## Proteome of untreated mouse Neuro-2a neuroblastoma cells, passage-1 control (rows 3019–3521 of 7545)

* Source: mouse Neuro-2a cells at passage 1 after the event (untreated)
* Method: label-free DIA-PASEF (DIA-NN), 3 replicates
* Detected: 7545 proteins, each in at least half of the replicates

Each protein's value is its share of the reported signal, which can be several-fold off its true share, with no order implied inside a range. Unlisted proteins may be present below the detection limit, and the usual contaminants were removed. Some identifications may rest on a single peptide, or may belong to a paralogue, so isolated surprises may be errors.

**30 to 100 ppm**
Uncharacterized protein C9orf85 homolog (1110059E24Rik); Uncharacterized protein C1orf122 homolog (1110065P20Rik); RIKEN cDNA 8030474K03 gene (8030474K03Rik); UPF0688 protein C1orf174 homolog (A430005L14Rik); Acetoacetyl-CoA synthetase (Aacs); Uncharacterized protein FLJ45252 homolog (Aak1); Alanyl-tRNA editing protein Aarsd1 (Aarsd1); Mitochondrial potassium channel ATP-binding subunit (Abcb8); ATP-binding cassette sub-family C member 3 (Abcc3); Palmitoyl-protein thioesterase ABHD10, mitochondrial (Abhd10); Phosphatidylserine lipase ABHD16A (Abhd16a); Isobutyryl-CoA dehydrogenase, mitochondrial (Acad8); Peroxisomal acyl-coenzyme A oxidase 1 (Acox1); Lysophosphatidic acid phosphatase type 6 (Acp6); Actin-related protein 5 (Actr5); Disintegrin and metalloproteinase domain-containing protein 10 (Adam10); Disintegrin and metalloproteinase domain-containing protein 17 (Adam17); Androglobin (Adgb); Apoptosis-enhancing nuclease (Aen); Adenylate kinase 4, mitochondrial (Ak4).
A-kinase anchor protein 10, mitochondrial (Akap10); A kinase (PRKA) anchor protein 11 (Akap11); Aldo-keto reductase family 1 member A1 (Akr1a1); Aldo-keto reductase family 1, member B10 (aldose reductase) (Akr1b10); Aldose reductase-related protein 2 (Akr1b8); Chitobiosyldiphosphodolichol beta-mannosyltransferase (Alg1); RNA demethylase ALKBH5 (Alkbh5); APC membrane recruitment protein 2 (Amer2); Anaphase-promoting complex subunit 1 (Anapc1); Protein angel homolog 2 (Angel2); Ankyrin repeat domain-containing protein 11 (Ankrd11); Ankyrin repeat domain-containing protein 46 (Ankrd46); Anillin (Anln); AP1AR (Ap1ar); AP-1 complex subunit sigma-2 (Ap1s2); AP-3 complex subunit sigma-1 (Ap3s1); ADP-ribosylation factor-related protein 1 (Arfrp1); ADP-ribosylation factor-like protein 1 (Arl1); Sarcoplasmic/endoplasmic reticulum calcium ATPase regulator ARLN (Arln); Arf-GAP with SH3 domain, ANK repeat and PH domain-containing protein 1 (Asap1).
Isoaspartyl peptidase/L-asparaginase (Asrgl1); Cyclic AMP-dependent transcription factor ATF-2 (Atf2); Plasma membrane calcium-transporting ATPase 4 (Atp2b4); BRISC and BRCA1-A complex member 2 (Babam2); Bcl-2 homologous antagonist/killer (Bak1); Bromodomain adjacent to zinc finger domain protein 2A (Baz2a); BRCA2 and CDKN1A-interacting protein (Bccip); 2-oxoisovalerate dehydrogenase subunit beta, mitochondrial (Bckdhb); Branched-chain alpha-ketoacid dehydrogenase kinase (Bckdk); B-cell CLL/lymphoma 7 protein family member B (Bcl7b/Bcl7a/Bcl7c); BCLAF1 and THRAP3 family member 3 (Bclaf3); Breakpoint cluster region protein (Bcr); Flavin reductase (NADPH) (Blvrb); BMS1 homolog, ribosome assembly protein (Yeast) (Bms1); Bromodomain-containing protein 2 (Brd2); Bromodomain-containing protein 8 (Brd8); Protein BRICK1 (Brk1); Peregrin (Brpf1); Mitotic checkpoint serine/threonine-protein kinase BUB1 (Bub1); Calcium/calmodulin-dependent protein kinase type 1 (Camk1).
Calcium/calmodulin-dependent protein kinase type II subunit alpha (Camk2a); Calpastatin (Cast); E3 ubiquitin-protein ligase Hakai (Cbll1); Carbonyl reductase [NADPH] 3 (Cbr3); 3-oxoacyl-[acyl-carrier-protein] reductase (Cbr4); E3 SUMO-protein ligase CBX4 (Cbx4); Coiled-coil domain-containing protein 12 (Ccdc12); Coiled-coil domain-containing protein 134 (Ccdc134); Coiled-coil domain-containing protein 167 (Ccdc167); Coiled-coil domain-containing protein 22 (Ccdc22); Coiled-coil domain-containing protein 93 (Ccdc93); Cyclin-K (Ccnk); Cyclin-T1 (Ccnt1); CD2-associated protein (Cd2ap); Cell division cycle protein 27 homolog (Cdc27); Cyclin-dependent kinase 4 (Cdk4); CCAAT/enhancer-binding protein beta (Cebpb); Protein CEBPZOS (Cebpzos); Centromere protein Q (Cenpq); Centrosomal protein of 131 kDa (Cep131).
Ceramide synthase 6 (Cers6); Cilia and flagella-associated protein 99 (Cfap99); Chromodomain-helicase-DNA-binding protein 1 (Chd1); Cytosolic iron-sulfur assembly component 2B (Ciao2b); CDKN1A-interacting zinc finger protein 1 (Ciz1); Clusterin (Clu); Citramalyl-CoA lyase, mitochondrial (Clybl); UMP-CMP kinase 2, mitochondrial (Cmpk2); Metal transporter CNNM3 (Cnnm3); Metal transporter CNNM4 (Cnnm4); CCR4-NOT transcription complex subunit 7 (Cnot7); COMM domain-containing protein 7 (Commd7); COMM domain-containing protein 9 (Commd9); Coronin-1B (Coro1b); Coronin-7 (Coro7); Cytochrome c oxidase assembly protein COX20, mitochondrial (Cox20); Carboxypeptidase E (Cpe); Oxygen-dependent coproporphyrinogen-III oxidase, mitochondrial (Cpox); Tyrosine-protein kinase CSK (Csk); C-terminal-binding protein 2 (Ctbp2).
CTD small phosphatase-like protein 2 (Ctdspl2); Catenin alpha-1 (Ctnna1); Cortexin-1 (Ctxn1); CUE domain-containing protein 2 (Cuedc2); Cullin-4A (Cul4a); Cullin-4B (Cul4b); Cullin-5 (Cul5); NADH-cytochrome b5 reductase 1 (Cyb5r1); DDB1- and CUL4-associated factor 7 (Dcaf7); DDB1- and CUL4-associated factor 8 (Dcaf8); DCN1-like protein 2 (Dcun1d2/Dcun1d1); Probable ATP-dependent RNA helicase DDX20 (Ddx20); DENN domain-containing protein 10 (Dennd10); Microprocessor complex subunit DGCR8 (Dgcr8); Polyprenol dehydrogenase (Dhrsx); ATP-dependent RNA helicase DHX33 (Dhx33); RNA helicase (Dhx38); Death-inducer obliterator 1 (Dido1); Dynein axonemal assembly factor 5 (Dnaaf5); DnaJ homolog subfamily B member 2 (Dnajb2/Dnajb6).
DnaJ heat shock protein family (Hsp40) member C13 (Dnajc13); DnaJ homolog subfamily C member 21 (Dnajc21); 5-hydroxymethyl-dUMP N-hydrolase (Dnph1); Dipeptidyl peptidase 3 (Dpp3); Dipeptidyl peptidase 2 (Dpp7); Kinetochore-associated protein DSN1 homolog (Dsn1); ER degradation-enhancing alpha-mannosidase-like protein 3 (Edem3); Selenocysteine-specific elongation factor (Eefsec); EF-hand calcium-binding domain-containing protein 14 (Efcab14); EARP and GARP complex-interacting protein 1 (Eipr1); Zinc phosphodiesterase ELAC protein 2 (Elac2); Endosome/lysosome-associated apoptosis and autophagy regulator family member 2 (Elapor2); ELMO domain-containing protein 2 (Elmod2); Elongator complex protein 3 (Elp3); Echinoderm microtubule-associated protein-like 4 (Eml4); Endoglin (Eng); Enolase-phosphatase E1 (Enoph1); E1A-binding protein p400 (Ep400); S-formylglutathione hydrolase (Esd); Fatty acid desaturase 3 (Fads3).
FAS-associated factor 1 (Faf1); Constitutive coactivator of PPAR-gamma-like protein 1 (FAM120A); Protein FAM171A2 (Fam171a2); Protein FAM177A1 (Fam177a1); Protein FAM234A (Fam234a); Protein FAM32A (Fam32a); Fibulin-2 (Fbln2); F-BAR and double SH3 domains protein 2 (Fchsd2); Flotillin-1 (Flot1); Formin-like protein 2 (Fmnl2); Fibronectin (Fn1); Protein farnesyltransferase/geranylgeranyltransferase type-1 subunit alpha (Fnta); Fos-related antigen 2 (Fosl2); Forkhead box protein P1 (Foxp1); FERM domain-containing protein 4A (Frmd4a); FRY-like transcription coactivator (Fryl); GA-binding protein alpha chain (Gabpa); N-acetylgalactosamine-6-sulfatase (Galns); Polypeptide N-acetylgalactosaminyltransferase 12 (Galnt12); N-acetylgalactosaminyltransferase 7 (Galnt7).
Glutamyl-tRNA(Gln) amidotransferase subunit B, mitochondrial (Gatb); GRIP and coiled-coil domain-containing protein 2 (Gcc2); Ganglioside-induced differentiation-associated protein 1 (Gdap1); Ganglioside-induced differentiation-associated protein 1-like 1 (Gdap1l1); Gem-associated protein 2 (Gemin2); GDP-L-fucose synthase (Gfus); DNA replication complex GINS protein PSF2 (Gins2); G kinase-anchoring protein 1 (Gkap1); Guanine nucleotide-binding protein G(q) subunit alpha (Gnaq); Golgin subfamily A member 1 (Golga1); Golgin subfamily A member 3 (Golga3); GPI-anchor transamidase component GPAA1 (Gpaa1); Glycerol-3-phosphate acyltransferase 3 (Gpat3); GPN-loop GTPase 1 (Gpn1); Glyoxylate reductase/hydroxypyruvate reductase (Grhpr); Maleylacetoacetate isomerase (Gstz1); General transcription factor 3C polypeptide 2 (Gtf3c2); General transcription factor IIIC, polypeptide 3 (Gtf3c3); General transcription factor 3C polypeptide 4 (Gtf3c4); General transcription factor 3C polypeptide 5 (Gtf3c5).
GTP-binding protein 10 (Gtpbp10); Guanylate cyclase soluble subunit beta-1 (Gucy1b1); Guanylate kinase (Guk1); Hydroxyacylglutathione hydrolase, mitochondrial (Hagh); Huntingtin-associated protein 1 (Hap1); Histone acetyltransferase type B catalytic subunit (Hat1); 5'-deoxynucleotidase HDDC2 (Hddc2); Haloacid dehalogenase-like hydrolase domain-containing 5 (Hdhd5); HEAT repeat-containing protein 3 (Heatr3); Protein HGH1 homolog (Hgh1); Heterogeneous nuclear ribonucleoprotein D-like (Hnrnpdl); 4-hydroxyphenylpyruvate dioxygenase-like protein (Hpdl); Inactive hydroxysteroid dehydrogenase-like protein 1 (Hsdl1); Heat shock 70 kDa protein 13 (Hspa13); Interferon gamma receptor 1 (Ifngr1); Insulin-like growth factor 1 receptor (Igf1r); Insulin-like growth factor-binding protein 4 (Igfbp4); Inhibitor of nuclear factor kappa-B kinase-interacting protein (Ikbip); Inosine-5'-monophosphate dehydrogenase 1 (Impdh1); Inverted formin-2 (Inf2).
Inhibitor of growth protein 2 (Ing2); Inhibitor of growth protein 4 (Ing4/Ing5); Inhibitor of growth protein 5 (Ing5); Insulin receptor (Insr); Integrator complex subunit 1 (Ints1); Importin-4 (Ipo4); Ras GTPase-activating-like protein IQGAP2 (Iqgap2); Iron-sulfur cluster assembly 2 homolog, mitochondrial (Isca2); E3 ubiquitin-protein ligase Itchy (Itch); Inosine triphosphate pyrophosphatase (Itpa); Inositol 1,4,5-trisphosphate-gated calcium channel ITPR2 (Itpr2/Itpr1); Protein Jade-1 (Jade1); Transcription factor JunD (Jund); E3 ubiquitin-protein ligase KCMF1 (Kcmf1); Lysine-specific demethylase 4A (Kdm4a); 3-ketodihydrosphingosine reductase (Kdsr); Kinase D-interacting substrate 220 (Kidins220); Kinesin-like protein KIF11 (Kif11); Kinesin-like protein KIF2C (Kif2c); Ragulator complex protein LAMTOR5 (Lamtor5).
LIM and senescent cell antigen-like-containing domain protein 1 (Lims1); Octanoyl-[acyl-carrier-protein]:protein N-octanoyltransferase LIPT2, mitochondrial (Lipt2); Protein LLP homolog (Llph); Protein LSM14 homolog B (Lsm14b); Latent-transforming growth factor beta-binding protein 4 (Ltbp4); Putative RNA-binding protein Luc7-like 1 (Luc7l); Lysophospholipase-like protein 1 (Lyplal1); Mitochondrial assembly of ribosomal large subunit protein 1 (Malsu1); Endoplasmic reticulum mannosyl-oligosaccharide 1,2-alpha-mannosidase (Man1b1); Dual specificity mitogen-activated protein kinase kinase 1 (Map2k1); Mitogen-activated protein kinase kinase kinase 3 (Map3k3); Mitogen-activated protein kinase 9 (Mapk9); Mitochondrial antiviral-signaling protein (Mavs); Protein max (Max); Methyl-CpG-binding domain protein 1 (Mbd1); Induced myeloid leukemia cell differentiation protein Mcl-1 homolog (Mcl1); Germinal-center associated nuclear protein (Mcm3ap); Methyl-CpG-binding protein 2 (Mecp2); Mediator of RNA polymerase II transcription subunit 13-like (Med13l); Mediator of RNA polymerase II transcription subunit 20 (Med20).
Mediator of RNA polymerase II transcription subunit 8 (Med8); tRNA N(3)-cytidine methyltransferase METTL8, mitochondrial (Mettl8); Microfibrillar-associated protein 3-like (Mfap3l/Mfap3); Major facilitator superfamily domain-containing protein 10 (Mfsd10); Protein MGARP (Mgarp); Calcium uptake protein 1, mitochondrial (Micu1); MutL homolog 3 (Mlh3); Mixed lineage kinase domain-like protein (Mlkl); Protein AF-10 (Mllt10); Malonyl-CoA decarboxylase, mitochondrial (Mlycd); ER membrane protein complex subunit 5 (Mmgt1); ATPase MORC2A (Morc2a); Putative helicase MOV-10 (Mov10); Mitochondrial pyruvate carrier 2 (Mpc2); Double-strand break repair protein MRE11 (Mre11); MORF4 family-associated protein 1 (Mrfap1); rRNA methyltransferase 3, mitochondrial (Mrm3); Large ribosomal subunit protein bL21m (Mrpl21); Small ribosomal subunit protein uS3m (Mrps24); Methylsterol monooxygenase 1 (Msmo1).
Methionine-R-sulfoxide reductase B2, mitochondrial (Msrb2); Metastasis-associated protein MTA3 (Mta3); Transcription termination factor 2, mitochondrial (Mterf2); Mitochondrial fission regulator 1-like (Mtfr1l); Translation initiation factor IF-2, mitochondrial (Mtif2); 5-taurinomethyluridine-[tRNA] synthase subunit MTO1, mitochondrial (Mto1); Serine/threonine-protein kinase mTOR (Mtor); Microtubule-associated tumor suppressor 1 homolog (Mtus1); Unconventional myosin-XVIIIa (Myo18a); Myelin transcription factor 1 (Myt1); N-alpha-acetyltransferase 15, NatA auxiliary subunit (Naa15); Neuroblastoma-amplified sequence (Nbas); Condensin-2 complex subunit D3 (Ncapd3); Condensin-2 complex subunit H2 (Ncaph2); SH2/SH3 adapter protein Nck1 (Nck1); Nuclear receptor coactivator 5 (Ncoa5); Nuclear receptor corepressor 2 (Ncor2); Nucleoporin NDC1 (Ndc1); Nuclear distribution protein nudE homolog 1 (Nde1); NADH dehydrogenase [ubiquinone] 1 alpha subcomplex assembly factor 3 (Ndufaf3).
NADH dehydrogenase [ubiquinone] 1 beta subcomplex subunit 7 (Ndufb7); Negative elongation factor B (Nelfb); Nuclear envelope integral membrane protein 1 (Nemp1); Protein Niban 1 (Niban1); Protein Niban 2 (Niban2); Omega-amidase NIT2 (Nit2); NmrA-like family domain-containing protein 1 (Nmral1); Nucleolar protein 12 (Nol12); Nucleolar protein 9 (Nop9); Nurim (Nrm); Neurensin-1 (Nrsn1); Kinetochore-associated protein NSL1 homolog (Nsl1); Non-structural maintenance of chromosomes element 3 homolog (Nsmce3); Cytosolic 5'-nucleotidase 3A (Nt5c3a); 5'-nucleotidase domain-containing protein 1 (Nt5dc1); NudC domain-containing protein 1 (Nudcd1); Nucleoporin NUP42 (Nup42); Nuclear pore complex protein Nup85 (Nup85); Origin recognition complex subunit 1 (Orc1); Oxysterol-binding protein 1 (Osbp).
Prolyl 4-hydroxylase subunit alpha-1 (P4ha1); Procollagen-proline 4-dioxygenase (P4ha2); p21-activated protein kinase-interacting protein 1 (Pak1ip1); Protein mono-ADP-ribosyltransferase PARP14 (Parp14); Alpha-parvin (Parva); PAX3- and PAX7-binding protein 1 (Paxbp1); Protein PBDC1 (Pbdc1); Lymphokine-activated killer T-cell-originated protein kinase (Pbk); Pre-B-cell leukemia transcription factor 1 (Pbx1/Pbx3); Pterin-4-alpha-carbinolamine dehydratase 2 (Pcbd2); Pericentrin (Pcnt); Procollagen C-endopeptidase enhancer 1 (Pcolce); Phosducin-like protein (Pdcl); Peroxisomal trans-2-enoyl-CoA reductase (Pecr); Peroxisomal biogenesis factor 19 (Pex19); Phosphoglucomutase-1 (Pgm1); Phosphorylated adapter RNA export protein (Phax); PHD finger protein 14 (Phf14); PHD finger protein 3 (Phf3); Paired mesoderm homeobox protein 2A (Phox2a).
Phosphatidylinositol 4-kinase type 2-beta (Pi4k2b); Progesterone immunomodulatory-binding factor 1 (Pibf1); Serine/threonine-protein kinase N2 (Pkn2); Pleckstrin homology domain-containing family B member 2 (Plekhb2); Serine/threonine-protein kinase PLK1 (Plk1); Polyamine-modulated factor 1 (Pmf1); DNA polymerase delta catalytic subunit (Pold1); DNA polymerase delta subunit 3 (Pold3); DNA polymerase epsilon subunit 4 (Pole4); DNA-directed RNA polymerase I subunit RPA49 (Polr1e); Serine/threonine-protein phosphatase 2A 56 kDa regulatory subunit alpha isoform (Ppp2r5a); Serine/threonine-protein phosphatase 2A 56 kDa regulatory subunit epsilon isoform (Ppp2r5e); Serine/threonine-protein phosphatase 2B catalytic subunit beta isoform (Ppp3cb); Serine/threonine-protein phosphatase 4 regulatory subunit 1 (Ppp4r1); Serine/threonine-protein phosphatase 4 regulatory subunit 2 (Ppp4r2); Serine/threonine-protein phosphatase 4 regulatory subunit 3B (Ppp4r3b/Ppp4r3a); PRAME-like 15 (Pramel15); Papillary Renal Cell carcinoma (Translocation-associated) (Prcc); Prolyl endopeptidase-like (Prepl); 5'-AMP-activated protein kinase subunit beta-1 (Prkab1/Prkab2).
cAMP-dependent protein kinase catalytic subunit beta (Prkacb); cAMP-dependent protein kinase type II-alpha regulatory subunit (Prkar2a); Interferon-inducible double-stranded RNA-dependent protein kinase activator A (Prkra); Pre-mRNA-splicing factor 38A (Prpf38a); Protein prune homolog 2 (Prune2); 26S proteasome non-ATPase regulatory subunit 10 (Psmd10); Proteasome inhibitor PI31 subunit (Psmf1); Phosphatidylglycerophosphatase and protein-tyrosine phosphatase 1 (Ptpmt1); Pseudouridylate synthase 7 homolog (Pus7); Ashwin (Q922M7); R3H domain-containing protein 2 (R3hdm2); Ras-related protein Rab-12 (Rab12); Ras-related protein Rab-24 (Rab24); Ras-related protein Rab-27A (Rab27a); Ras-related protein Rab-33B (Rab33b); Ras-related protein Rab-4A (Rab4a); Rab GTPase-binding effector protein 1 (Rabep1); Cell cycle checkpoint protein RAD17 (Rad17); DNA repair protein RAD50 (Rad50); RNA guanine-N7 methyltransferase activating subunit (Ramac).
Retinoblastoma-binding protein 5 (Rbbp5); RNA-binding protein 33 (Rbm33); RCC1-like G exchanging factor-like protein (Rcc1l); REST corepressor 1 (Rcor1); REST corepressor 2 (Rcor2); Reticulophagy regulator 2 (Retreg2); Reticulophagy regulator 3 (Retreg3); RNA exonuclease 4 (Rexo4); Replication factor C subunit 5 (Rfc5); Rho-related GTP-binding protein RhoC (Rhoc); Rho-related GTP-binding protein RhoG (Rhog); Reproductive homeobox 4G (Rhox4a); Telomere-associated protein RIF1 (Rif1); E3 ubiquitin-protein ligase RNF14 (Rnf14); Rho-associated protein kinase 1 (Rock1); Rho-associated protein kinase 2 (Rock2); Replication protein A 14 kDa subunit (Rpa3); RNA polymerase II-associated protein 3 (Rpap3); Ribonuclease P protein subunit p25 (Rpp25); Ribosomal protein S6 kinase beta-1 (Rps6kb1).
Pseudouridylate synthase RPUSD4, mitochondrial (Rpusd4); Ras-related GTP-binding protein B (Rragb/Rraga); NAD(P)H oxidoreductase RTN4IP1, mitochondrial (Rtn4ip1); Sacsin (Sacs); Sarcosine dehydrogenase, mitochondrial (Sardh); Stearoyl-CoA desaturase 2 (Scd2/Scd3/Scd1); Scm polycomb group protein-like 2 (Scml2); Sec24-related gene family, member C (S. cerevisiae) (Sec24c); Septin-4 (Septin4); Actin-histidine N-methyltransferase (Setd3); SH3-containing GRB2-like protein 3-interacting protein 1 (Sgip1); Small G protein signaling modulator 3 (Sgsm3); Endophilin-A1 (Sh3gl2/Sh3gl1); Endophilin-B2 (Sh3glb2); Shootin-1 (Shtn1); Sigma non-opioid intracellular receptor 1 (Sigmar1); Solute carrier family 12 member 4 (Slc12a4); Synaptic vesicular amine transporter (Slc18a2); Sodium-dependent phosphate transporter 2 (Slc20a2); Proton-coupled zinc antiporter SLC30A9, mitochondrial (Slc30a9).
Metal cation symporter ZIP14 (Slc39a14); STE20-like serine/threonine-protein kinase (Slk); Ribosome biogenesis protein SLX9 homolog (Slx9); Small acidic protein (Smap); SWI/SNF-related matrix-associated actin-dependent regulator of chromatin subfamily D member 2 (Smarcd2); Structural maintenance of chromosomes protein 6 (Smc6); Small integral membrane protein 1 (Smim1); Small integral membrane protein 20 (Smim20); Small integral membrane protein 8 (Smim8); Sphingomyelin phosphodiesterase 4 (Smpd4); Protein-lysine N-trimethyltransferase SMYD5 (Smyd5); Sorting nexin-19 (Snx19); Sorting nexin-9 (Snx9); Microsomal signal peptidase 12 kDa subunit (Spcs1); Msx2-interacting protein (Spen); Maspardin (Spg21); SPRY domain-containing protein 4 (Spryd4); Sequestosome-1 (Sqstm1); Sorcin (Sri); Single-stranded DNA-binding protein 3 (Ssbp3).
CMP-N-acetylneuraminate-beta-galactosamide-alpha-2,3-sialyltransferase 4 (St3gal4); Signal transducer and activator of transcription 3 (Stat3); Serine/threonine-protein kinase 3 (Stk3/Stk4); Stathmin-4 (Stmn4); Striatin (Strn); Striatin-4 (Strn4); Syntaxin-18 (Stx18); Syntaxin-binding protein 3 (Stxbp3); SURP and G-patch domain-containing protein 1 (Sugp1); Surfeit locus protein 6 (Surf6); Histone-lysine N-methyltransferase SUV39H1 (Suv39h1); Polycomb protein Suz12 (Suz12); Synemin (Synm); SUZ RNA-binding domain-containing (Szrd1); TGF-beta-activated kinase 1 and MAP3K7-binding protein 1 (Tab1); Transforming acidic coiled-coil-containing protein 1 (Tacc1); Transcription initiation factor TFIID subunit 10 (Taf10); Transcription initiation factor TFIID subunit 3 (Taf3); Phosphatidate cytidylyltransferase, mitochondrial (Tamm41); Threonine--tRNA ligase 2, cytoplasmic (Tars3).
Tax1-binding protein 1 homolog (Tax1bp1); Tax1-binding protein 3 (Tax1bp3); TBC1 domain family member 17 (Tbc1d17); F-box-like/WD repeat-containing protein TBL1X (Tbl1x); Ribosome quality control complex subunit TCF25 (Tcf25); Transcription factor 4 (Tcf4/Tcf3/Tcf12); Transcriptional enhancer factor TEF-4 (Tead2/Tead3/Tead1/…); Transcription elongation factor, mitochondrial (Tefm); Testis-expressed protein 15 (Tex15); Trans-Golgi network integral membrane protein 2 (Tgoln2/Tgoln1); Mitochondrial import inner membrane translocase subunit Tim17-B (Timm17b); Triokinase/FMN cyclase (Tkfc); Protein TMED8 (Tmed8); Transmembrane protein 106A (Tmem106a); Transmembrane protein 11, mitochondrial (Tmem11); Transmembrane protein 120A (Tmem120a); Transmembrane protein 161A (Tmem161a); Transmembrane protein 161B (Tmem161b); Transmembrane protein 164 (Tmem164); Putative divalent cation/proton antiporter TMEM165 (Tmem165).
Transmembrane protein 245 (Tmem245); TOM1-like protein 2 (Tom1l2); DNA topoisomerase 3-alpha (Top3a); Cellular tumor antigen p53 (Tp53); Trafficking protein particle complex subunit 12 (Trappc12); Trafficking protein particle complex subunit 13 (Trappc13); Transcription intermediary factor 1-alpha (Trim24); tRNA (guanine(37)-N(1))-methyltransferase (Trmt5); Transcription termination factor 2 (Ttf2); Twinfilin-2 (Twf2); Thioredoxin-like protein 4A (Txnl4a); Thymidylate synthase (Tyms); NEDD8-activating enzyme E1 catalytic subunit (Uba3); Ubiquitin-conjugating enzyme E2 E1 (Ube2e1/Ube2e2/Ube2e3); Ubiquitin-like domain-containing CTD phosphatase 1 (Ublcp1); Protein unc-80 homolog (Unc80); Ubiquinol-cytochrome c reductase complex assembly factor 6 (Uqcc6); Nucleolar pre-ribosomal-associated protein 1 (Urb1); Unconventional prefoldin RPB5 interactor (Uri1); Ubiquitin carboxyl-terminal hydrolase 34 (Usp34).
Ubiquitin carboxyl-terminal hydrolase 8 (Usp8); Protein virilizer homolog (Virma); Vacuolar protein sorting-associated protein 33A (Vps33a); Vacuolar protein sorting-associated protein 72 homolog (Vps72); Actin-binding protein WASF2 (Wasf2); WASH complex subunit 3 (Washc3); WD repeat-containing protein 48 (Wdr48); WD repeat-containing protein 55 (Wdr55); WD repeat-containing protein 76 (Wdr76); WAS/WASL-interacting protein family member 3 (Wipf3); WD repeat domain phosphoinositide-interacting protein 1 (Wipi1); Protein Wiz (Wiz); Serine/threonine-protein kinase WNK1 (Wnk1); X-ray repair cross-complementing protein 6 (Xrcc6); YTH domain-containing family protein 1 (Ythdf1); Protein archease (Zbtb8os); Zinc finger C2HC domain-containing protein 1A (Zc2hc1a); Zinc finger CCCH domain-containing protein 4 (Zc3h4); Zinc finger E-box-binding homeobox 2 (Zeb2); Zinc finger FYVE domain-containing protein 16 (Zfyve16).
Zinc finger MYM-type protein 4 (Zmym4); Zinc finger protein 148 (Znf148); ZZ-type zinc finger-containing protein 3 (Zzz3).